**Protein content of human premotor cortex (Brodmann area 6) from juvenile Huntington's disease and control brains (1 to 283 of 3689)**

Postmortem tissue from the premotor cortex (Brodmann area 6) was taken from people who had juvenile-onset Huntington's disease and from age-matched controls, then analysed by shotgun proteomics. Juvenile Huntington's disease is an early-onset form of the inherited neurodegenerative disorder, caused by a long CAG repeat expansion in the huntingtin gene. Samples from both groups are combined here, giving a general picture of this cortical region.

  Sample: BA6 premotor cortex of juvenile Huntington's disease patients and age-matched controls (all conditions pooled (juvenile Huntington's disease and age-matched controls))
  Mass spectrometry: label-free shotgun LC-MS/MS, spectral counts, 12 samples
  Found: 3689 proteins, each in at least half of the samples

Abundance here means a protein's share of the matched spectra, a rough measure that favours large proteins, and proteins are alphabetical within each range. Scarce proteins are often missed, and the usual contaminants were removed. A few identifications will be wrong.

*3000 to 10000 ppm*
Sodium/potassium-transporting ATPase subunit alpha-1 (ATP1A1); ATP synthase F(1) complex subunit alpha, mitochondrial (ATP5F1A); ATP synthase F(1) complex subunit beta, mitochondrial (ATP5F1B); Protein bassoon (BSN); Creatine kinase B-type (CKB); Clathrin heavy chain 1 (CLTC); 2',3'-cyclic-nucleotide 3'-phosphodiesterase (CNP); Cytoplasmic dynein 1 heavy chain 1 (DYNC1H1); Glyceraldehyde-3-phosphate dehydrogenase (GAPDH); Microtubule-associated protein 1B (MAP1B); Microtubule-associated protein 2 (MAP2); Myosin-10 (MYH10); Plectin (PLEC); Syntaxin-binding protein 1 (STXBP1); Tubulin beta-2A chain (TUBB2A).

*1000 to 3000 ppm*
Alpha-2-macroglobulin (A2M); Alanine--tRNA ligase, cytoplasmic (AARS1); 4-aminobutyrate aminotransferase, mitochondrial (ABAT); Aconitate hydratase, mitochondrial (ACO2); Alpha-actinin-1 (ACTN1); Alpha-actinin-2 (ACTN2); Alpha-actinin-4 (ACTN4); Beta-adducin (ADD2); Neuroblast differentiation-associated protein AHNAK (AHNAK); A-kinase anchor protein 12 (AKAP12); Aldehyde dehydrogenase, mitochondrial (ALDH2).
Methylmalonate-semialdehyde/malonate-semialdehyde dehydrogenase [acylating], mitochondrial (ALDH6A1); Fructose-bisphosphate aldolase A (ALDOA); Fructose-bisphosphate aldolase C (ALDOC); Amphiphysin (AMPH); AP-2 complex subunit alpha-1 (AP2A1); AP-2 complex subunit mu (AP2M1); Sodium/potassium-transporting ATPase subunit beta-1 (ATP1B1); Sarcoplasmic/endoplasmic reticulum calcium ATPase 2 (ATP2A2); Plasma membrane calcium-transporting ATPase 1 (ATP2B1); Plasma membrane calcium-transporting ATPase 4 (ATP2B4); V-type proton ATPase 116 kDa subunit a 1 (ATP6V0A1).
V-type proton ATPase catalytic subunit A (ATP6V1A); V-type proton ATPase subunit B, brain isoform (ATP6V1B2); Brain acid soluble protein 1 (BASP1); Brevican core protein (BCAN); Myc box-dependent-interacting protein 1 (BIN1); Complement C3 (C3); Voltage-dependent calcium channel subunit alpha-2/delta-1 (CACNA2D1); Calcium-dependent secretion activator 1 (CADPS); Calmodulin-1 (CALM1/CALM2/CALM3); Calcium/calmodulin-dependent protein kinase type II subunit alpha (CAMK2A); Calnexin (CANX).
Carbonyl reductase [NADPH] 1 (CBR1); T-complex protein 1 subunit gamma (CCT3); Creatine kinase U-type, mitochondrial (CKMT1A); Cytosolic non-specific dipeptidase (CNDP2); Contactin-1 (CNTN1); Contactin-associated protein 1 (CNTNAP1); Dihydropyrimidinase-related protein 1 (CRMP1); Catenin alpha-2 (CTNNA2); Catenin beta-1 (CTNNB1); Dynactin subunit 1 (DCTN1); N(G),N(G)-dimethylarginine dimethylaminohydrolase 1 (DDAH1).
Disks large homolog 4 (DLG4); Dynamin-1-like protein (DNM1L); Dynamin-3 (DNM3); A-type potassium channel modulatory protein DPP6 (DPP6); Dihydropyrimidinase-related protein 3 (DPYSL3); Dihydropyrimidinase-related protein 4 (DPYSL4); Dihydropyrimidinase-related protein 5 (DPYSL5); Elongation factor 1-alpha 2 (EEF1A2); Elongation factor 2 (EEF2); EH domain-containing protein 3 (EHD3); Alpha-enolase (ENO1).
Gamma-enolase (ENO2); Fatty acid synthase (FASN); Fumarate hydratase, mitochondrial (FH); Fascin (FSCN1); Neuromodulin (GAP43); Guanine deaminase (GDA); Rab GDP dissociation inhibitor alpha (GDI1); Glial fibrillary acidic protein (GFAP); Glutaminase kidney isoform, mitochondrial (GLS); Glutamate dehydrogenase 1, mitochondrial (GLUD1); Guanine nucleotide-binding protein G(i) subunit alpha-2 (GNAI2).
Guanine nucleotide-binding protein G(o) subunit alpha (GNAO1); Guanine nucleotide-binding protein G(I)/G(S)/G(T) subunit beta-1 (GNB1); Aspartate aminotransferase, cytoplasmic (GOT1); Aspartate aminotransferase, mitochondrial (GOT2); Gelsolin (GSN); Trifunctional enzyme subunit alpha, mitochondrial (HADHA); Hexokinase-1 (HK1); Heat shock protein HSP 90-alpha (HSP90AA1); Heat shock protein HSP 90-beta (HSP90AB1); Endoplasmin (HSP90B1); Heat shock 70 kDa protein 12A (HSPA12A).
Heat shock 70 kDa protein 1A (HSPA1A/HSPA1B); Heat shock 70 kDa protein 4 (HSPA4); Endoplasmic reticulum chaperone BiP (HSPA5); Stress-70 protein, mitochondrial (HSPA9); 60 kDa heat shock protein, mitochondrial (HSPD1); Heat shock protein 105 kDa (HSPH1); Isocitrate dehydrogenase [NADP], mitochondrial (IDH2); Immunoglobulin superfamily member 8 (IGSF8); Alpha-internexin (INA); Kinesin heavy chain isoform 5C (KIF5C); Neural cell adhesion molecule L1 (L1CAM).
L-lactate dehydrogenase A chain (LDHA); L-lactate dehydrogenase B chain (LDHB); Microtubule-associated protein 6 (MAP6); Mitogen-activated protein kinase 1 (MAPK1); Myelin basic protein (MBP); Malate dehydrogenase, cytoplasmic (MDH1); Malate dehydrogenase, mitochondrial (MDH2); Myosin-9 (MYH9); Unconventional myosin-XVIIIa (MYO18A); Beta-soluble NSF attachment protein (NAPB); Neural cell adhesion molecule 2 (NCAM2).
Neurocan core protein (NCAN); Neurochondrin (NCDN); Nck-associated protein 1 (NCKAP1); Neurofilament heavy polypeptide (NEFH); Neurofilament light polypeptide (NEFL); Neurofascin (NFASC); NAD(P) transhydrogenase, mitochondrial (NNT); Puromycin-sensitive aminopeptidase (NPEPPS); Vesicle-fusing ATPase (NSF); Dynamin-like GTPase OPA1, mitochondrial (OPA1); Protein kinase C and casein kinase substrate in neurons protein 1 (PACSIN1).
Parkinson disease protein 7 (PARK7); Pyruvate dehydrogenase E1 component subunit alpha, somatic form, mitochondrial (PDHA1); Protein disulfide-isomerase A3 (PDIA3); Phosphatidylethanolamine-binding protein 1 (PEBP1); ATP-dependent 6-phosphofructokinase, muscle type (PFKM); ATP-dependent 6-phosphofructokinase, platelet type (PFKP); Phosphoglycerate mutase 1 (PGAM1); Phosphoglycerate kinase 1 (PGK1); Pyruvate kinase PKM (PKM); 1-phosphatidylinositol 4,5-bisphosphate phosphodiesterase beta-1 (PLCB1); Peptidyl-prolyl cis-trans isomerase A (PPIA).
Serine/threonine-protein phosphatase 2A 65 kDa regulatory subunit A alpha isoform (PPP2R1A); Protein phosphatase 3 catalytic subunit alpha (PPP3CA); Peroxiredoxin-6 (PRDX6); Glycogen phosphorylase, brain form (PYGB); Rap1 GTPase-GDP dissociation stimulator 1 (RAP1GDS1); Rabphilin-3A (RPH3A); Reticulon-1 (RTN1); Reticulon-4 (RTN4); Secernin-1 (SCRN1); HCG2002594, isoform CRA_c (SEPT5); Septin-11 (SEPTIN11).
Septin-7 (SEPTIN7); Tyrosine-protein phosphatase non-receptor type substrate 1 (SIRPA); NAD-dependent protein deacetylase sirtuin-2 (SIRT2); Solute carrier family 12 member 5 (SLC12A5); Excitatory amino acid transporter 2 (SLC1A2); Electrogenic aspartate/glutamate antiporter SLC25A12, mitochondrial (SLC25A12); ADP/ATP translocase 3 (SLC25A6); Synaptosomal-associated protein 25 (SNAP25); Clathrin coat assembly protein AP180 (SNAP91); Spectrin beta chain, non-erythrocytic 2 (SPTBN2); SRC kinase-signaling inhibitor 1 (SRCIN1).
Stress-induced-phosphoprotein 1 (STIP1); Syntaxin-1B (STX1B); Synapsin-1 (SYN1); Synaptotagmin-1 (SYT1); T-complex protein 1 subunit alpha (TCP1); Serotransferrin (TF); Talin-2 (TLN2); Tenascin-R (TNR); Mitochondrial import receptor subunit TOM70 (TOMM70); Triosephosphate isomerase (TPI1); Tubulin beta chain (TUBB).
Tubulin beta-4A chain (TUBB4A); Elongation factor Tu, mitochondrial (TUFM); Ubiquitin-like modifier-activating enzyme 1 (UBA1); Ubiquitin carboxyl-terminal hydrolase isozyme L1 (UCHL1); Cytochrome b-c1 complex subunit 1, mitochondrial (UQCRC1); Ubiquitin carboxyl-terminal hydrolase 5 (USP5); Transitional endoplasmic reticulum ATPase (VCP); Non-selective voltage-gated ion channel VDAC1 (VDAC1); Vimentin (VIM); Vacuolar protein sorting-associated protein 35 (VPS35); WD repeat-containing protein 1 (WDR1).
14-3-3 protein epsilon (YWHAE); 14-3-3 protein gamma (YWHAG); 14-3-3 protein zeta/delta (YWHAZ).

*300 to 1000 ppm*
AP2-associated protein kinase 1 (AAK1); Acetyl-CoA acetyltransferase, mitochondrial (ACAT1); ATP-citrate synthase (ACLY); Alpha-centractin (ACTR1A); Actin-related protein 3 (ACTR3); Gamma-adducin (ADD3); S-adenosylhomocysteine hydrolase-like protein 1 (AHCYL1); Delta-1-pyrroline-5-carboxylate dehydrogenase, mitochondrial (ALDH4A1); Ankyrin-2 (ANK2); Annexin A6 (ANXA6); AP-3 complex subunit beta-2 (AP3B2); ADP-ribosylation factor 3 (ARF3/ARF1); Atlastin-1 (ATL1); V-type proton ATPase subunit C 1 (ATP6V1C1); V-type proton ATPase subunit E 1 (ATP6V1E1); V-type proton ATPase subunit H (ATP6V1H).
Carbonic anhydrase 2 (CA2); Cell adhesion molecule 3 (CADM3); Calreticulin (CALR); CaM kinase-like vesicle-associated protein (CAMKV); Adenylyl cyclase-associated protein 1 (CAP1); Adenylyl cyclase-associated protein 2 (CAP2); T-complex protein 1 subunit delta (CCT4); T-complex protein 1 subunit theta (CCT8); Cytoskeleton-associated protein 5 (CKAP5); Drebrin (DBN1); Dynactin subunit 2 (DCTN2); Dihydrolipoyl dehydrogenase, mitochondrial (DLD); Dematin (DMTN); Auxilin (DNAJC6); Phenylalanine--tRNA ligase alpha subunit (FARSA); Phenylalanine--tRNA ligase beta subunit (FARSB).
Flotillin-2 (FLOT2); Ferritin heavy chain (FTH1); Rab GDP dissociation inhibitor beta (GDI2); Glutamine synthetase (GLUL); Glycerol-3-phosphate dehydrogenase, mitochondrial (GPD2); Trifunctional enzyme subunit beta, mitochondrial (HADHB); Heterogeneous nuclear ribonucleoproteins A2/B1 (HNRNPA2B1); Heat shock-related 70 kDa protein 2 (HSPA2); Heat shock 70 kDa protein 4L (HSPA4L); Basement membrane-specific heparan sulfate proteoglycan core protein (HSPG2); Isocitrate dehydrogenase [NAD] subunit alpha, mitochondrial (IDH3A); Isocitrate dehydrogenase [NAD] subunit beta, mitochondrial (IDH3B); Importin-5 (IPO5); Kelch repeat and BTB domain-containing protein 11 (KBTBD11); Kinesin-like protein KIF21A (KIF21A); Importin subunit beta-1 (KPNB1).
Mitochondrial proton/calcium exchanger protein (LETM1); Prelamin-A/C (LMNA); Leucine-rich PPR motif-containing protein, mitochondrial (LRPPRC); Leukotriene A-4 hydrolase (LTA4H); Myelin-associated glycoprotein (MAG); Amine oxidase [flavin-containing] B (MAOB); Myristoylated alanine-rich C-kinase substrate (MARCKS); Protein NDRG2 (NDRG2); NADH dehydrogenase [ubiquinone] 1 alpha subcomplex subunit 9, mitochondrial (NDUFA9); NADH dehydrogenase [ubiquinone] iron-sulfur protein 2, mitochondrial (NDUFS2); NADH dehydrogenase [ubiquinone] flavoprotein 1, mitochondrial (NDUFV1); 2-oxoglutarate dehydrogenase-like, mitochondrial (OGDHL); Obg-like ATPase 1 (OLA1); Succinyl-CoA:3-ketoacid coenzyme A transferase 1, mitochondrial (OXCT1); Paralemmin-1 (PALM); Pyruvate carboxylase, mitochondrial (PC).
Protein piccolo (PCLO); Protein-L-isoaspartate(D-aspartate) O-methyltransferase (PCMT1); Programmed cell death 6-interacting protein (PDCD6IP); cGMP-dependent 3',5'-cyclic phosphodiesterase (PDE2A); Pyruvate dehydrogenase E1 component subunit beta, mitochondrial (PDHB); ATP-dependent 6-phosphofructokinase, liver type (PFKL); Phosphoglucomutase-1 (PGM1); Glucose 1,6-bisphosphate synthase (PGM2L1); Myelin proteolipid protein (PLP1); Inorganic pyrophosphatase (PPA1); Peroxiredoxin-1 (PRDX1); Peroxiredoxin-2 (PRDX2); Prolyl endopeptidase (PREP); Protein kinase C beta type (PRKCB); Protein kinase C gamma type (PRKCG); PH and SEC7 domain-containing protein 3 (PSD3).
26S proteasome non-ATPase regulatory subunit 2 (PSMD2); Tyrosine-protein phosphatase non-receptor type 11 (PTPN11); Receptor-type tyrosine-protein phosphatase zeta (PTPRZ1); Glycogen phosphorylase, muscle form (PYGM); Dihydropteridine reductase (QDPR); Ras-related protein Rab-1A (RAB1A); Reticulon-3 (RTN3); Methanethiol oxidase (SELENBP1); Septin-2 (SEPTIN2); Septin-9 (SEPTIN9); Endophilin-A1 (SH3GL2); Excitatory amino acid transporter 1 (SLC1A3); Mitochondrial 2-oxoglutarate/malate carrier protein (SLC25A11); Amino acid transporter heavy chain SLC3A2 (SLC3A2); Superoxide dismutase [Mn], mitochondrial (SOD2); Succinate--CoA ligase [ADP-forming] subunit beta, mitochondrial (SUCLA2).
Synaptic vesicle glycoprotein 2A (SV2A); Synaptopodin (SYNPO); Talin-1 (TLN1); Visinin-like protein 1 (VSNL1).

Cytoskeletal and synaptic proteins lead the list, including dynein heavy chain, tubulins, MAP2, MAP1B, bassoon and synapsin-1, together with glycolytic and mitochondrial energy enzymes. Glial markers (GFAP) and myelin proteins (CNP, MBP) also rank highly. Values are each protein's share of all spectral counts, not absolute amounts, and because spectral counts favour large proteins, very large ones such as dynein heavy chain and plectin may rank higher than their molar abundance would place them.